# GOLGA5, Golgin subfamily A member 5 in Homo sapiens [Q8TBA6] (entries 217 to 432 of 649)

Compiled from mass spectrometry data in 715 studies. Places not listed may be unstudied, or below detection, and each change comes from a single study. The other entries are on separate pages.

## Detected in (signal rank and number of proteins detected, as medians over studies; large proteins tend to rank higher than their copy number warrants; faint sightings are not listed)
SK-OV-3 cells: no. 2200 of 4400 (4 studies, 1900 to 2500)
trophoblast stem cells: no. 2400 of 5200 (2 studies, 1200 to 3600)
NIH:OVCAR-3 cells: no. 2400 of 4900 (1 study)
pancreatic islets: no. 2300 of 4700 (3 studies, 990 to 2400)
exocrine pancreas: no. 2600 of 5800 (2 studies, 2300 to 2800)
diffuse intrinsic pontine glioma cells: no. 2100 of 3800 (1 study)
RPE1 cells: no. 2400 of 5100 (2 studies, 2200 to 2700)
cerebral organoids: no. 2900 of 7200 (4 studies, 1700 to 3500)
SK-N-SH cells (Homo sapiens with Severe acute respiratory syndrome coronavirus 2): no. 2300 of 4600 (1 study)
HEK293 cells: no. 2900 of 6800 (30 studies, middle half 2400 to 4000)
colon mucosa: no. 2300 of 4600 (2 studies, 2200 to 2500)
SCC13 cells: no. 2300 of 4400 (1 study)
HaCaT cells: no. 2600 of 5800 (3 studies, 1700 to 3600)
RCC4 cells: no. 2800 of 6300 (1 study)
intestinal organoid monolayers (Homo sapiens with microbial community): no. 2800 of 6300 (1 study)
pancreatic stroma: no. 2500 of 5300 (1 study)
mature monocyte-derived dendritic cells (Homo sapiens with human herpesvirus 2): no. 2200 of 3800 (1 study)
kidney: no. 2800 of 6400 (1 study)
GP2d cells: no. 2800 of 6200 (1 study)
honeycomb cyst airway: no. 2100 of 3500 (1 study)
induced pluripotent stem cells: no. 3100 of 7800 (13 studies, middle half 2900 to 4200)
KGN cells: no. 2400 of 4600 (2 studies, 2300 to 2400)
LNCaP cells: no. 2700 of 6000 (7 studies, 1000 to 4600)
BJ-5ta cells: no. 2800 of 6400 (1 study)
soleus muscle: no. 2700 of 5800 (1 study)
HCT116 cells: no. 2900 of 6500 (20 studies, middle half 2300 to 3700)
embryonic stem cells: no. 3000 of 7200 (5 studies, 2300 to 4300)
HLE-B3 cells: no. 2400 of 4600 (1 study)
H9 embryonic stem cells: no. 2400 of 4600 (1 study)
stem cell-derived islets: no. 2400 of 4700 (1 study)
germinal vesicle oocytes: no. 2800 of 6000 (1 study)
293T cells: no. 3100 of 7600 (1 study)
meibomian gland carcinoma cells: no. 2200 of 3800 (1 study)
H441 cells: no. 3100 of 7600 (3 studies, 1600 to 3300)
SW480 cells: no. 3000 of 6900 (7 studies, 2200 to 5000)
MDA-MB-231 cells: no. 2700 of 5700 (23 studies, middle half 1900 to 3100)
293T cells (Homo sapiens with Severe acute respiratory syndrome coronavirus 2): no. 3100 of 7600 (1 study)
PSN1 cells: no. 3400 of 8900 (1 study)
BLM cells: no. 3200 of 7700 (1 study)
LPS141 cells: no. 3300 of 8200 (1 study)
D283 Med cells: no. 3500 of 9600 (1 study)
A549 cells (Homo sapiens with Influenza B virus): no. 2700 of 5300 (1 study)
HepG2 cells: no. 2900 of 6200 (17 studies, middle half 2200 to 3300)
SK-BR-3 cells: no. 2700 of 5700 (2 studies, 1900 to 3600)
SKOV3-IP1 cells: no. 2900 of 6300 (1 study)
HEK293T cells: no. 3000 of 6700 (22 studies, middle half 2500 to 4000)
cancer-associated fibroblasts: no. 3000 of 6700 (2 studies, 2600 to 3400)
SUM159PT cells: no. 2800 of 6000 (4 studies, 2500 to 3000)
MCF10A cells: no. 3000 of 6800 (6 studies, 1700 to 3600)
trophectoderm-like cells: no. 3400 of 8600 (1 study)
iPSC-derived cortical neurons: no. 2500 of 4600 (1 study)
H1299 cells: no. 3200 of 7500 (2 studies, 3000 to 3300)
transplanted colon organoids: no. 2500 of 4700 (1 study)
iPSC-derived myoblasts: no. 2800 of 5700 (1 study)
IGROV1 cells: no. 2600 of 5200 (1 study)
monocyte-derived macrophages: no. 2800 of 5800 (5 studies, 2600 to 3300)
trophectoderm stem cells: no. 2000 of 3000 (1 study)
Ewing sarcoma cells: no. 3200 of 7300 (1 study)
CD34+ hematopoietic stem/progenitor cells: no. 3100 of 7000 (1 study)
Tig120 fibroblasts: no. 2200 of 3500 (1 study)
KCNR cells: no. 3500 of 8700 (1 study)
A549-ACE2 cells (Homo sapiens with Severe acute respiratory syndrome coronavirus 2): no. 2800 of 5700 (3 studies, 760 to 3400)
Caco-2 cells (Homo sapiens with Severe acute respiratory syndrome coronavirus 2): no. 2700 of 5200 (3 studies, 1400 to 3100)
OE19 cells: no. 2100 of 3200 (1 study)
RD cells: no. 3300 of 7700 (2 studies, 2000 to 4500)
SK-MEL-147 cells: no. 3300 of 8000 (1 study)
DKFZ-BT40 cells: no. 2800 of 5600 (1 study)
hCMEC/D3 cells: no. 2800 of 5500 (2 studies, 2000 to 3600)
Panc 10.05 cells: no. 2800 of 5500 (1 study)
EGI-1 cells: no. 2900 of 5800 (1 study)
HT-29 cells: no. 3400 of 8300 (4 studies, 2000 to 5000)
tumor pericytes: no. 2800 of 5600 (1 study)
enteroids: no. 3000 of 6300 (1 study)
lung microvascular endothelial cells: no. 2600 of 4600 (1 study)
pheochromocytoma cells: no. 2300 of 3600 (1 study)
A549-ACE2 cells (Homo sapiens with Severe acute respiratory syndrome-related coronavirus): no. 2900 of 5700 (1 study)
KURAMOCHI cells: no. 2700 of 5100 (1 study)
MDA-MB-468 cells: no. 3100 of 6700 (3 studies, 2800 to 3100)
right atrium: no. 2800 of 5200 (2 studies, 2500 to 3100)
Flp-In 293 cells: no. 3300 of 7700 (1 study)
hepatocyte-like cells: no. 2200 of 3300 (1 study)
SK-N-BE(2) cells (Homo sapiens with Human alphaherpesvirus 3): no. 2900 of 5600 (1 study)
SQ20B cells: no. 2200 of 3200 (1 study)
nasal mucosa: no. 2400 of 4000 (1 study)
iPSC-derived astrocytes: no. 3200 of 6800 (4 studies, 2600 to 4400)
2-cell embryo: no. 3000 of 6100 (1 study)
OVSAHO cells: no. 2700 of 5000 (1 study)
lung adenocarcinoma cells: no. 3300 of 7100 (2 studies, 920 to 5600)
liver: no. 2700 of 4900 (7 studies, 1800 to 3000)
A375 cells: no. 3500 of 8000 (5 studies, 1600 to 4800)
MDA-MB-415 cells: no. 2500 of 4000 (1 study)
ovarian tumor: no. 3400 of 7300 (3 studies, 2600 to 3800)
VL-17A cells: no. 3100 of 6100 (1 study)
colorectal tumor: no. 3900 of 10000 (1 study)
A549-ACE2 cells: no. 3000 of 5700 (3 studies, 750 to 3400)
heart: no. 2600 of 4200 (1 study)
hESC-derived organoids: no. 3300 of 7200 (1 study)
451Lu cells: no. 2500 of 4000 (1 study)
low-grade serous ovarian carcinoma cell lines: no. 2900 of 5500 (1 study)
liver sinusoidal endothelial cells: no. 3300 of 6800 (1 study)
CHME3 cells: no. 2500 of 3800 (1 study)
WaGa cells (Homo sapiens with Merkel cell polyomavirus): no. 2600 of 4200 (1 study)
lymphoma cell lines: no. 3800 of 9100 (1 study)
stem cell-derived cerebral organoids: no. 3000 of 5600 (1 study)
C-28/I2 cells: no. 2500 of 3800 (1 study)
ovarian carcinoma: no. 2700 of 4400 (1 study)
left atrium: no. 2900 of 5300 (1 study)
induced neurons: no. 3500 of 7600 (3 studies, 2700 to 4000)
JJN-3 cells: no. 3700 of 8400 (1 study)
iPSC-derived macrophages: no. 3400 of 7200 (2 studies, 3200 to 3700)
ileum: no. 2400 of 3500 (1 study)
ES-2 cells: no. 2800 of 4800 (1 study)
MDA-MB-231-LM2 cells: no. 3000 of 5600 (1 study)
colon organoids: no. 3500 of 7500 (1 study)
NALM-6 cells: no. 3700 of 8100 (1 study)
organotypic epidermis: no. 3300 of 6700 (1 study)
H4 cells: no. 2900 of 5100 (1 study)
intestinal epithelial cell monolayers: no. 3000 of 5500 (1 study)
A673 cells: no. 3300 of 6300 (1 study)
HEK293 Flp-In cells: no. 3800 of 8400 (1 study)
22Rv1 cells: no. 3000 of 5200 (7 studies, 1200 to 3500)
luminal progenitor cells: no. 3200 of 5800 (1 study)
limbal epithelial stem cells: no. 2700 of 4100 (1 study)
T-REx-293 cells: no. 3900 of 8900 (1 study)
cultured cancer cells: no. 3800 of 8300 (1 study)
T cells: no. 2600 of 3700 (1 study)
iPSC-derived cardiac cells: no. 3500 of 6800 (1 study)
HUVEC: no. 3600 of 7500 (4 studies, 2500 to 4500)
colorectal cancer organoids: no. 3300 of 6300 (2 studies, 2300 to 4400)
iPSC-derived retinal pigment epithelium: no. 3700 of 7600 (1 study)
DAOY cells: no. 3500 of 7000 (1 study)
MelJuSo cells: no. 3500 of 6700 (1 study)
HPNE cells: no. 3000 of 4900 (1 study)
HMC3 cells: no. 3800 of 8100 (2 studies, 2800 to 4900)
143B cells: no. 2900 of 4500 (1 study)
VCaP cells: no. 3400 of 6300 (2 studies, 3300 to 3500)
glioma stem cells: no. 4000 of 8500 (2 studies, 3900 to 4000)
iPSC-derived astrocytes (Homo sapiens with JC polyomavirus): no. 3800 of 7600 (1 study)
adrenal gland: no. 3600 of 6900 (2 studies, 3300 to 3900)
iPSC-derived cardiomyocytes: no. 3500 of 6500 (3 studies, 2700 to 3900)
OVCAR-8 cells: no. 3500 of 6600 (1 study)
differentiated neural progenitor cells: no. 3300 of 5900 (1 study)
K562 cells: no. 3700 of 7100 (13 studies, middle half 2900 to 4400)
iPSC-derived midbrain dopaminergic neurons: no. 3600 of 6800 (2 studies, 3300 to 3800)
brain microvascular endothelial cells: no. 3500 of 6500 (2 studies, 3300 to 3800)
HEK293T cells (Homo sapiens with Severe acute respiratory syndrome coronavirus 2): no. 3200 of 5200 (1 study)
GAMG cells: no. 3500 of 6600 (1 study)
PNT1A cells: no. 3200 of 5300 (1 study)
peripheral blood leukemia cells: no. 3300 of 5600 (1 study)
Jurkat cells: no. 3800 of 7600 (6 studies, 1700 to 4800)
AGS cells: no. 3200 of 5300 (3 studies, 3000 to 3400)
microglia: no. 3700 of 7200 (1 study)
colorectal adenoma: no. 3200 of 5200 (2 studies, 3000 to 3400)
colon: no. 3000 of 4600 (4 studies, 2800 to 4200)
PC-3 cells: no. 3700 of 6900 (5 studies, 3100 to 4800)
MM.1S cells: no. 3700 of 7100 (2 studies, 3300 to 4200)
skin organoid epidermis: no. 3700 of 7100 (1 study)
1321N1 cells: no. 4600 of 11000 (1 study)
cultured adipocytes: no. 3500 of 6000 (1 study)
HMy2.C1R cells: no. 3900 of 7700 (1 study)
IMR-90 cells: no. 3900 of 7500 (1 study)
SK-MEL-239 cells: no. 3100 of 4700 (1 study)
U1 cells (Homo sapiens with Human immunodeficiency virus 1): no. 3600 of 6400 (1 study)
pancreas: no. 3600 of 6300 (2 studies, 3100 to 4100)
MNT-1 cells: no. 3500 of 5800 (2 studies, 2400 to 4500)
liver endothelial cells: no. 4200 of 8400 (1 study)
pancreatic cancer cells: no. 3600 of 6300 (3 studies, 2500 to 3700)
dentate gyrus: no. 3200 of 4900 (1 study)
OCI-AML2 cells: no. 3300 of 5200 (2 studies, 2800 to 3800)
blood outgrowth endothelial cells: no. 4200 of 8300 (1 study)
BT40 cells: no. 3100 of 4600 (1 study)
HL-60 cells: no. 3300 of 5300 (3 studies, 2600 to 3900)
skin: no. 3400 of 5300 (2 studies, 3100 to 3600)
HBEC3-KT cells: no. 3100 of 4600 (1 study)
HAP1 cells: no. 3900 of 7100 (9 studies, middle half 3100 to 4200)
MOLM-13 cells: no. 3500 of 5800 (3 studies, 2600 to 4400)
iPSC-derived endothelial cells: no. 3800 of 6700 (1 study)
KM12 cells: no. 3400 of 5500 (2 studies, 2400 to 4500)
lung tumor: no. 3800 of 6600 (3 studies, 2800 to 4800)
pluripotent stem cells: no. 3500 of 5600 (1 study)
dermal lymphatic endothelial cells: no. 3200 of 4600 (1 study)
aortic endothelial cells: no. 4300 of 8600 (1 study)
breast: no. 3800 of 6600 (2 studies, 3400 to 4300)
SH-SY5Y cells: no. 4400 of 8600 (8 studies, middle half 3300 to 4800)
SW620 cells: no. 4000 of 7300 (2 studies)
MV4-11 cells: no. 3800 of 6300 (6 studies, 1600 to 4800)
temporal cortex: no. 3500 of 5300 (1 study)
MEG-01 cells: no. 4100 of 7400 (1 study)
BE(2)-C cells: no. 4100 of 7400 (1 study)
N/TERT keratinocytes: no. 3300 of 4700 (1 study)
SK-N-BE(2) cells: no. 3900 of 6600 (2 studies, 2900 to 4900)
AML cells: no. 3800 of 6300 (2 studies, 3500 to 4100)
cardiac endothelial cells: no. 4400 of 8400 (1 study)
lung endothelial cells: no. 4400 of 8500 (1 study)
cervical squamous cell carcinoma cells: no. 3800 of 6300 (1 study)
Kasumi-1 cells: no. 3500 of 5200 (2 studies, 3000 to 4000)
U2OS cells: no. 4200 of 7600 (7 studies, 2700 to 5200)
LM3 cells: no. 3500 of 5300 (1 study)
SaOS-2 cells: no. 4000 of 7000 (1 study)
KG-1a cells: no. 3700 of 6000 (1 study)
pelvis bone marrow: no. 3600 of 5500 (1 study)
U-937 cells: no. 3900 of 6400 (3 studies, 1500 to 4000)
PANC-1 cells: no. 4300 of 7800 (3 studies, 3100 to 5200)
kidney endothelial cells: no. 4500 of 8500 (1 study)
aortic smooth muscle cells: no. 3600 of 5300 (1 study)
ME-1 cells: no. 3700 of 5800 (1 study)
OCI-AML3 cells: no. 3800 of 6000 (1 study)
NCI-H660 cells: no. 4800 of 9500 (1 study)
OV81.2 cells: no. 4200 of 7200 (1 study)
MM6 cells: no. 3800 of 5900 (1 study)
leukemic stem/progenitor cells: no. 4400 of 7800 (1 study)
left ventricle: no. 3700 of 5600 (2 studies, 3100 to 4300)
UT-7 cells: no. 3800 of 5900 (1 study)
Ewing sarcoma xenograft tumors (Homo sapiens with Mus musculus): no. 3700 of 5600 (1 study)
UM-UC-3 cells: no. 3600 of 5200 (1 study)
PL-21 cells: no. 3800 of 5700 (1 study)